**Polm DNA-directed DNA/RNA polymerase mu in Mus musculus**

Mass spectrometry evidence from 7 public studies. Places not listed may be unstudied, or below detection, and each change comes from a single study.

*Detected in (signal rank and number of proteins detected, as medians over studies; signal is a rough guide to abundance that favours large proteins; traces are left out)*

bone marrow pro/pre-B cells [no. 2700 of 4200 (1 study)]
spleen B cells [no. 3600 of 5900 (2 studies, 2900 to 4200)]
B cells [no. 4900 of 7500 (1 study)]

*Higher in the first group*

SGC-0946 vs DMSO, in mouse CD8 T cells activated and expanded in culture for 8 days: 1.8-fold (n=4)

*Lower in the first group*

activated vs naive, in primary B cells from mouse lymph nodes: 5.9-fold (n=3)
anti-CD40 (40 h) vs naive, in B cells purified from lymph nodes of adult C57BL/6 mice: 3.6-fold (n=3)
anti-CD40 + IL-4 (40 h) vs naive, in B cells purified from lymph nodes of adult C57BL/6 mice: 1.7-fold (n=3)
anti-IgM (40 h) vs naive, in B cells purified from lymph nodes of adult C57BL/6 mice: 4-fold (n=3)
anti-IgM + anti-CD40 (40 h) vs naive, in B cells purified from lymph nodes of adult C57BL/6 mice: 2.4-fold (n=3); this study has 2 more such comparisons
4F mini-oocytes (day 21) vs in vivo fully grown oocytes, in oocyte-like cells (mini-oocytes) induced in culture from mouse embryonic stem cells vs fully grown oocytes collected from ovaries of mice: quantified only in In vivo oocytes (n=3)
8F mini-oocytes (day 21) vs in vivo fully grown oocytes, in oocyte-like cells (mini-oocytes) induced in culture from mouse embryonic stem cells vs fully grown oocytes collected from ovaries of mice: quantified only in In vivo oocytes (n=3)

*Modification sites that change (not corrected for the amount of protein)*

S12 phosphorylation (Q9JIW4): HBSS starvation (1 h) vs fed DMEM, in ULK1-re-expressing cells, in ULK1/ULK2 double knockout mouse embryonic fibroblasts: 1.7-fold higher (n=5)